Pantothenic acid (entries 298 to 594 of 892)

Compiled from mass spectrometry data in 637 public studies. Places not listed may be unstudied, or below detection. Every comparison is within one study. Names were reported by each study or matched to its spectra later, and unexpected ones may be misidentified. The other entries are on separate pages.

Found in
• SUM159PT cells (Homo sapiens); 1 study
• pulmonary artery smooth muscle cells (Homo sapiens); 1 study
• lymphoblastoid cells (Homo sapiens); 1 study
• lung tumor (Homo sapiens); 1 study
• MIA PaCa-2 cells (Homo sapiens); 1 study
• red blood cells (Homo sapiens with Plasmodium falciparum); 1 study
• monocytes (Homo sapiens); 1 study
• vitreous humor (Homo sapiens); 1 study
• platelets (Homo sapiens); 1 study
• red blood cells (Homo sapiens with Babesia divergens); 1 study
• A-498 cells (Homo sapiens); 1 study
• UMRC-2 cells (Homo sapiens); 1 study
• UMRC-6 cells (Homo sapiens); 1 study
• clear cell renal cell carcinoma (Homo sapiens); 1 study
• kidney (Homo sapiens); 1 study
• lymphoblastoid cell lines (Homo sapiens); 1 study
• neural progenitor cells (Homo sapiens); 1 study
• iPSC-derived neural progenitor cells (Homo sapiens); 1 study
• iPSC-derived forebrain neurons (Homo sapiens); 1 study
• 143B cells (Homo sapiens); 1 study
• 143B cells (Homo sapiens with Saccharomyces cerevisiae); 1 study
• MDS-L cells (Homo sapiens); 1 study
• plant tissue (Hypericum longistylum); 1 study
• plant tissue (Ilex latifolia); 1 study
• plant tissue (Illicium henryi); 1 study
• whole insects (Insecta); 1 study
• plant tissue (Juncus setchuensis); 1 study
• plant tissue (Kadsura longipedunculata); 1 study
• cultured cells (Lacticaseibacillus casei); 1 study
• lettuce (Lactuca sativa); 1 study
• edible part (Lactuca sativa); 1 study
• seed (Lens culinaris); 1 study
• whole plant (Leonurus japonicus); 1 study
• plant tissue (Lespedeza thunbergii subsp. formosa); 1 study
• multiple tissues (Liriodendron chinense); 1 study
• plant tissue (Lonicera japonica); 1 study
• plant tissue (Lygodium japonicum); 1 study
• liver (Macaca fascicularis); 1 study
• blood serum (Macaca fascicularis); 1 study
• hepatic portal vein serum (Macaca fascicularis); 1 study
• blood plasma (Macaca mulatta); 1 study
• apple cider (Malus domestica); 1 study
• fruit (Malus domestica); 1 study
• edible part (Malus domestica); 1 study
• plant tissue (Manihot esculenta); 1 study
• several tissues (Marchantia polymorpha); 1 study
• silage (Medicago sativa); 1 study
• pupa (Megachile rotundata); 1 study
• ground meat (Meleagris gallopavo); 1 study
• several tissues (Melia azedarach); 1 study
• gut (Mesocricetus auratus); 1 study
• liver (Mesocricetus auratus); 1 study
• spleen (Mesocricetus auratus); 1 study
• cecal contents (Mesocricetus auratus); 1 study
• juvenile (Metacarcinus magister); 1 study
• several tissues (Michelia maudiae); 1 study
• plant tissue (Morella rubra); 1 study
• cultured cells (Mortierella alpina); 1 study
• plant tissue (Morus alba); 1 study
• gut (Mus musculus); 1 study
• mesenteric lymph node (Mus musculus); 1 study
• eye organoids (Mus musculus); 1 study
• ileal contents (Mus musculus); 1 study
• gallbladder (Mus musculus); 1 study
• aorta (Mus musculus); 1 study
• pulmonary artery (Mus musculus); 1 study
• duodenum content (Mus musculus); 1 study
• trachea (Mus musculus); 1 study
• adrenal gland (Mus musculus); 1 study
• urinary bladder (Mus musculus); 1 study
• ovary (Mus musculus); 1 study
• cervix (Mus musculus); 1 study
• uterus (Mus musculus); 1 study
• vagina (Mus musculus); 1 study
• muscle (Mus musculus); 1 study
• embryonic fibroblasts (Mus musculus); 1 study
• embryonic stem cells (Mus musculus); 1 study
• induced pluripotent stem cells (Mus musculus); 1 study
• epididymal white adipose tissue (Mus musculus); 1 study
• bone marrow (Mus musculus); 1 study
• hindbrain (Mus musculus); 1 study
• NIH-3T3 cells (Mus musculus); 1 study
• glioblastoma neurospheres (Mus musculus); 1 study
• heart left ventricle (Mus musculus); 1 study
• cecal contents (Mus musculus with Clostridioides difficile); 1 study
• blood serum (Mus musculus with Pseudomonas aeruginosa); 1 study
• tumor interstitial fluid (Mus musculus); 1 study
• C2C12 myoblasts (Mus musculus); 1 study
• kidney cortex (Mus musculus); 1 study
• soft tissue sarcoma (Mus musculus); 1 study
• intestinal organoids (Mus musculus); 1 study
• cecal contents (Mus musculus with Bacteroides thetaiotaomicron with Clostridium sporogenes with Escherichia coli); 1 study
• cecal contents (Mus musculus with Bacteroides thetaiotaomicron with Clostridium sporogenes with Escherichia coli with Clostridioides difficile); 1 study
• cecal contents (Mus musculus with Bacteroides thetaiotaomicron with Collinsella aerofaciens with Eubacterium rectale with Parabacteroides distasonis with Edwardsiella tarda); 1 study
• cecal contents (Mus musculus with Bacteroides thetaiotaomicron with Collinsella aerofaciens with Eubacterium rectale with Parabacteroides distasonis with Edwardsiella tarda with Clostridium sporogenes); 1 study
• feces (Mus musculus with Bacteroides thetaiotaomicron with Collinsella aerofaciens with Eubacterium rectale with Parabacteroides distasonis with Edwardsiella tarda with Clostridium sporogenes); 1 study
• feces (Mus musculus with Citrobacter portucalensis); 1 study
• blood serum (Mus musculus with Bacteroides thetaiotaomicron with Collinsella aerofaciens with Eubacterium rectale with Parabacteroides distasonis with Edwardsiella tarda); 1 study
• blood serum (Mus musculus with Bacteroides thetaiotaomicron with Collinsella aerofaciens with Eubacterium rectale with Parabacteroides distasonis with Edwardsiella tarda with Clostridium sporogenes); 1 study
• blood serum (Mus musculus with Bacteroides thetaiotaomicron); 1 study
• blood serum (Mus musculus with Clostridium sporogenes); 1 study
• blood serum (Mus musculus with Citrobacter portucalensis); 1 study
• urine (Mus musculus with Bacteroides thetaiotaomicron with Collinsella aerofaciens with Eubacterium rectale with Parabacteroides distasonis with Edwardsiella tarda); 1 study
• urine (Mus musculus with Bacteroides thetaiotaomicron with Collinsella aerofaciens with Eubacterium rectale with Parabacteroides distasonis with Edwardsiella tarda with Clostridium sporogenes); 1 study
• urine (Mus musculus with Bacteroides thetaiotaomicron); 1 study
• urine (Mus musculus with Anaerostipes sp.); 1 study
• urine (Mus musculus with Citrobacter portucalensis); 1 study
• cecal contents (Mus musculus with Bacteroides thetaiotaomicron); 1 study
• cecal contents (Mus musculus with Citrobacter portucalensis); 1 study
• feces (Mus musculus with Bacteroides thetaiotaomicron); 1 study
• blood plasma (Mus musculus with Plasmodium chabaudi); 1 study
• podocytes (Mus musculus); 1 study
• retinal pigment epithelium (Mus musculus); 1 study
• stress erythroid progenitors (Mus musculus); 1 study
• skeletal muscle (tibialis anterior) (Mus musculus); 1 study
• skeletal muscle (upper arm) (Mus musculus); 1 study
• 4T1 cells (Mus musculus); 1 study
• cecum (Mus musculus with Escherichia coli); 1 study
• hematopoietic stem and progenitor cells (Mus musculus); 1 study
• tumor-infiltrating neutrophils (Mus musculus); 1 study
• cecum (Mus musculus with microbial community); 1 study
• intestinal epithelial cells (Mus musculus); 1 study
• Fh1fl/fl cells (Mus musculus); 1 study
• Fh1-/- cells (Mus musculus); 1 study
• kidney epithelial cells (Mus musculus); 1 study
• heart ventricle (Mus musculus); 1 study
• subcutaneous adipose tissue (Mus musculus); 1 study
• mesenchymal stem cells (Mus musculus); 1 study
• spleen B cells (Mus musculus); 1 study
• hypothalamus neurons (Mus musculus); 1 study
• lung airways (Mus musculus); 1 study
• tumor-associated myeloid cells (Mus musculus); 1 study
• blood CD8+ T cells (Mus musculus); 1 study
• cecal contents (Mus musculus with Eggerthella lenta); 1 study
• large intestine contents (Mus musculus); 1 study
• large intestine contents (Mus musculus with Eggerthella lenta); 1 study
• small intestine contents (Mus musculus with Eggerthella lenta); 1 study
• cortex (Mus musculus); 1 study
• dorsal vagal complex (Mus musculus); 1 study
• choroid plexus (Mus musculus); 1 study
• peripheral blood mononuclear cells (Mus musculus); 1 study
• spleen macrophages (Mus musculus); 1 study
• liver macrophages (Mus musculus); 1 study
• dorsal root ganglion (Mus musculus); 1 study
• cultured kidney cells (Mus musculus); 1 study
• HY19636 cells (Mus musculus); 1 study
• MEL cells (Mus musculus); 1 study
• erythroid progenitor cells (Mus musculus); 1 study
• embryonic liver (Mus musculus); 1 study
• embryonic cerebrospinal fluid (Mus musculus); 1 study
• colon mucosa (Mus musculus); 1 study
• extraocular muscle (Mus musculus); 1 study
• bladder (Mus musculus); 1 study
• tongue (Mus musculus); 1 study
• microglia (Mus musculus); 1 study
• stomach contents (Mus musculus); 1 study
• proximal small intestine contents (Mus musculus); 1 study
• mid small intestine contents (Mus musculus); 1 study
• distal small intestine contents (Mus musculus); 1 study
• white adipose tissue (Mus musculus); 1 study
• amygdala (Mus musculus); 1 study
• bronchoalveolar lavage fluid (Mus musculus); 1 study
• extensor digitorum longus muscle (Mus musculus); 1 study
• soleus muscle (Mus musculus); 1 study
• lung tumor-derived cell lines (Mus musculus); 1 study
• 3T3-L1 cells (Mus musculus); 1 study
• HY15549 cells (Mus musculus); 1 study
• red blood cells (Mus musculus); 1 study
• astrocytes (Mus musculus); 1 study
• portal vein plasma (Mus musculus); 1 study
• small cell lung cancer cells (Mus musculus); 1 study
• T cells (Mus musculus); 1 study
• small intestine lumen (Mus sp.); 1 study
• large intestine lumen (Mus sp.); 1 study
• edible part (Musa acuminata); 1 study
• several tissues (Nephrolepis auriculata); 1 study
• plant tissue (Nerium oleander); 1 study
• leaf (Nicotiana benthamiana); 1 study
• edible part (Ocimum basilicum); 1 study
• plant tissue (Opuntia dillenii); 1 study
• plant tissue (Ormosia hosiei); 1 study
• skeletal muscle (Oryctolagus cuniculus); 1 study
• caryopsis (Oryza sativa); 1 study
• mixed tissues (Oryza sativa); 1 study
• whole plant (Oryza sativa); 1 study
• flag leaf (Oryza sativa); 1 study
• several tissues (Osmanthus fragrans); 1 study
• rumen fluid (Ovis aries); 1 study
• rumen liquid (Ovis aries); 1 study
• spent coffee grounds (Paenibacillus alvei); 1 study
• gill (Palaemon serratus); 1 study
• gonad (Palaemon serratus); 1 study
• hepatopancreas (Palaemon serratus); 1 study
• nervous gland (Palaemon serratus); 1 study
• muscle (Palaemon serratus); 1 study
• blood (Papio); 1 study
• fruit (Passiflora edulis); 1 study
• plant tissue (Passiflora edulis); 1 study
• coral (Pavona decussata); 1 study
• cultured cells (Penicillium sp.); 1 study
• plant tissue (Perilla frutescens); 1 study
• fruit (Persea americana); 1 study
• plant tissue (Persicaria chinensis); 1 study
• cultured cells (Phaeodactylum tricornutum); 1 study
• edible part (Phaseolus vulgaris); 1 study
• fruit (Phoenix dactylifera); 1 study
• plant tissue (Phyllostachys edulis); 1 study
• whole plant tissues (Physcomitrium patens); 1 study
• plant tissue (Pinellia ternata); 1 study
• leaf (Piper); 1 study
• plant extract (Piper arboreum); 1 study
• plant extract (Piper fimbriulatum); 1 study
• leaf (Piper methysticum); 1 study
• stem (Piper methysticum); 1 study
• plant extract (Piper nigrum); 1 study
• plant tissue (Pithecellobium dulce); 1 study
• red blood cells (Plasmodium falciparum with Homo sapiens); 1 study
• cultured cells (Plasmodium falciparum); 1 study
• plant tissue (Platycodon grandiflorus); 1 study
• plant tissue (Pleuropterus multiflorus); 1 study
• plant tissue (Polygonatum cyrtonema); 1 study
• plant tissue (Portulaca oleracea); 1 study
• plant tissue (Prunus persica); 1 study
• edible part (Prunus persica); 1 study
• cultured cells (Pseudo-nitzschia cuspidata); 1 study
• cultured cells (Pseudomonas aeruginosa); 1 study
• several tissues (Pterocarpus macrocarpus); 1 study
• root (Pueraria montana var. lobata); 1 study
• several tissues (Punica granatum); 1 study
• edible part (Pyrus communis); 1 study
• plant tissue (Quercus aliena); 1 study
• several tissues (Raphanus sativus); 1 study
• cecum (Rattus norvegicus); 1 study
• duodenum (Rattus norvegicus); 1 study
• ileum (Rattus norvegicus); 1 study
• amniotic fluid (Rattus norvegicus); 1 study
• retina (Rattus norvegicus); 1 study
• renal medulla (Rattus norvegicus); 1 study
• H9c2 cells (Rattus norvegicus); 1 study
• esophageal epithelium (Rattus norvegicus); 1 study
• cortex (Rattus norvegicus); 1 study
• gastrocnemius muscle (Rattus norvegicus); 1 study
• skeletal muscle (vastus lateralis) (Rattus norvegicus); 1 study
• kidney (Rattus norvegicus); 1 study
• adrenal gland (Rattus norvegicus); 1 study
• colon (Rattus norvegicus); 1 study
• spleen (Rattus norvegicus); 1 study
• ovary (Rattus norvegicus); 1 study
• small intestine (Rattus norvegicus); 1 study
• brown adipose tissue (Rattus norvegicus); 1 study
• white adipose tissue (Rattus norvegicus); 1 study
• vena cava (Rattus norvegicus); 1 study
• cerebrospinal fluid (Rattus norvegicus); 1 study
• cerebral cortex (Rattus norvegicus); 1 study
• right atrium (Rattus norvegicus); 1 study
• bone mesenchymal stem cells (Rattus norvegicus); 1 study
• plant tissue (Rhynchosia volubilis); 1 study
• plant tissue (Robinia pseudoacacia); 1 study
• plant tissue (Rostellularia procumbens); 1 study
• fruit (Rubus idaeus); 1 study
• mixed tissues (Sagittaria trifolia); 1 study
• plant tissue (Salix chienii); 1 study
• cultured cells (Salmonella enterica subsp. enterica serovar Typhimurium); 1 study
• plant tissue (Schisandra chinensis); 1 study
• adult female worms (Schistosoma mansoni); 1 study
• plant tissue (Scutellaria barbata); 1 study
• plant tissue (Sedum alfredii); 1 study
• plant tissue (Selaginella moellendorffii); 1 study
• plant tissue (Sesbania cannabina); 1 study
• cultured cells (Sinorhizobium meliloti); 1 study
• fruit core (Solanum lycopersicum); 1 study
• fruit endocarp (Solanum lycopersicum); 1 study
• leaf (Solanum lycopersicum); 1 study
• fruit locular tissue (Solanum lycopersicum); 1 study
• fruit mesocarp (Solanum lycopersicum); 1 study
• fruit placenta (Solanum lycopersicum); 1 study
• root (Solanum lycopersicum); 1 study
• seed (Solanum lycopersicum); 1 study
• seedling (Solanum lycopersicum); 1 study
• fruit skin (Solanum lycopersicum); 1 study
• stem (Solanum lycopersicum); 1 study
• tomato (Solanum lycopersicum); 1 study
• edible part (Solanum lycopersicum); 1 study
• french fries (Solanum tuberosum); 1 study
• tuber skin (Solanum tuberosum with Colletotrichum coccodes); 1 study
• edible part (Solanum tuberosum); 1 study
• several tissues (Solidago canadensis); 1 study
• root (Sorghum bicolor); 1 study
• edible part (Spinacia oleracea); 1 study
• plant tissue (Stachyurus yunnanensis); 1 study
• plant tissue (Stemona japonica); 1 study
• cultured cells (Streptococcus gordonii); 1 study
• cultured cells (Streptococcus mutans); 1 study
• cultured cells (Streptococcus oralis); 1 study
• feces (Sus scrofa); 1 study
• feces (Sus scrofa with Escherichia coli); 1 study
• liver (Sus scrofa); 1 study